MYO1B (Myosin IB), Oryctolagus cuniculus

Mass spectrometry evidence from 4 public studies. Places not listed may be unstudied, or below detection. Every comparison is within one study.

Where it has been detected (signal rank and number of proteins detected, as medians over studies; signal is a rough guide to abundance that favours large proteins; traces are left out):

liver | #370 of 800 (2 studies, 350 to 390)
liver (Oryctolagus cuniculus with Rabbit haemorrhagic disease virus) | #550 of 1200 (1 study)
heart left ventricle | #2200 of 4300 (1 study)